**rplK – Large ribosomal subunit protein uL11, Escherichia coli**

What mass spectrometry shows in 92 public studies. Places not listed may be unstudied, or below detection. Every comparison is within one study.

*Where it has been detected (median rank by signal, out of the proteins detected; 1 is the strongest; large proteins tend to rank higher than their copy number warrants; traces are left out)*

cultured cells (Escherichia coli with Escherichia virus T7)  no. 26 of 2700 (1 study)
cultured cells (Escherichia coli with Escherichia phage hildybeyeler)  no. 38 of 2400 (1 study)
biofilm  no. 80 of 2100 (2 studies, 59 to 100)
cultured cells  no. 71 of 1600 (72 studies, middle half 41 to 130)
cultured cells (Escherichia coli with Eggerthella lenta)  no. 66 of 1300 (1 study)
adhered cells  no. 63 of 1000 (1 study)
cultured cells (Escherichia coli with Piromyces finnis)  no. 120 of 1600 (1 study)
SNU-C5 cells (Homo sapiens with Escherichia coli)  no. 4200 of 9100 (1 study)

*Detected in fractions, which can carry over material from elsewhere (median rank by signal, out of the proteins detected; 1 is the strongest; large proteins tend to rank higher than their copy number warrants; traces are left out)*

cultured cells, Tris-soluble fraction  no. 14 of 830 (1 study)
cultured cells, ribosomes  no. 12 of 460 (2 studies, 7 to 18)
cultured cells, 50S ribosomal particles  no. 20 of 860 (1 study)
cultured cells, 40S particles  no. 26 of 1000 (1 study)
cultured cells, biomineralized gold nanoparticles  no. 13 of 230 (1 study)
cultured cells, 50S ribosomal subunits  no. 23 of 560 (1 study)
colony biofilm, outer membrane and extracellular matrix  no. 31 of 610 (1 study)
cultured cells, soluble fraction  no. 61 of 2100 (1 study)
cultured cells, soluble high molecular weight fraction  no. 66 of 1800 (1 study)
cultured cells, Tris/SDS-soluble fraction  no. 42 of 650 (1 study)
cultured cells, insoluble fraction  no. 71 of 1500 (4 studies, 40 to 160)
cultured cells, 30S ribosomal particles  no. 60 of 1000 (1 study)
cultured cells, 20S particles  no. 73 of 1100 (1 study)
cultured cells, protein aggregates  no. 110 of 2400 (1 study)
cultured cells, inclusion bodies  no. 81 of 1100 (1 study)
cultured cells, Tris/Triton X-100-soluble fraction  no. 78 of 820 (1 study)
cultured cells, extracellular vesicles  no. 97 of 660 (2 studies, 62 to 130)
cultured cells, OOPS interphase  no. 130 of 1100 (1 study)
cultured cells, membrane vesicles, gradient fraction 10  no. 140 of 1100 (1 study)
cultured cells, membrane vesicles  no. 170 of 1500 (1 study)
cultured cells, membranes  no. 180 of 1600 (2 studies, 96 to 270)
cultured cells, membrane vesicles, gradient fraction 8  no. 200 of 2000 (1 study)
cultured cells, membrane vesicles, gradient fraction 11  no. 200 of 1900 (1 study)
cultured cells, membrane vesicles, gradient fraction 7  no. 240 of 2000 (1 study)
cultured cells, membrane vesicles, gradient fraction 6  no. 260 of 2000 (1 study)
cultured cells, membrane vesicles, gradient fraction 5  no. 300 of 2000 (1 study)
cultured cells, membrane vesicles, gradient fraction 4  no. 340 of 2000 (1 study)
cultured cells, membrane vesicles, gradient fraction 3  no. 390 of 1600 (1 study)

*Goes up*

soft HA gel (44 Pa) vs stiffer HA gel (2 kPa) — Escherichia coli K-12 cells adhered for 3 h to hyaluronic acid hydrogels — 1.7x (n=3)
90 min outgrowth vs stationary phase (0 min) — Escherichia coli K-12 cells growing in LB — 14x (n=2)
corramycin (0.125x MIC) vs DMSO — Escherichia coli ATCC 25922 cells grown in LB to early stationary phase — 1.7x (n=4)
glucose plus casamino acids vs glucose only, strain LY177 — Escherichia coli cells grown in M9 minimal medium — 1.6x (n=3)
lyophilized vs flash-frozen cell pellets before bead-beating — cultured Escherichia coli K-12 MG1655 cells grown in LB broth — 7.4x (n=5)
EPEC-0 infection (2 h) vs uninfected — human SNU-C5 colorectal cancer cells — 5x (n=2)
EPEC-1 infection (2 h) vs uninfected — human SNU-C5 colorectal cancer cells — 23x (n=2)
EPEC-2 infection (2 h) vs uninfected — human SNU-C5 colorectal cancer cells — 18x (n=2)
EPEC-1 TirAA infection (2 h) vs uninfected — human SNU-C5 colorectal cancer cells — 27x (n=2)

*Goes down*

20S particles vs 30S particles, both in rneΔMTS strain — 20S particles from sucrose gradients of Escherichia coli K-12 cells vs 30S ribosomal particles from sucrose gradients of Escherichia coli K-12 cells — 3.9x (n=3)
40S particles vs 50S particles, both in rneΔMTS strain — 40S particles from sucrose gradients of Escherichia coli K-12 cells vs 50S ribosomal particles from sucrose gradients of Escherichia coli K-12 cells — 2.2x (n=4)
early stationary phase vs exponential phase — Escherichia coli K-12 DH5α cells grown in M9LB medium — 1.3x (n=3)
5x rnpA49 amplification vs rnpA49 parent, both at 40 C — Escherichia coli K-12 MG1655 cultures — 1.4x (n=2)

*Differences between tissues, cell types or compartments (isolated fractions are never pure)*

outer membrane vesicles vs parent whole bacteria — Escherichia coli cultured cells — 8x higher (n=3)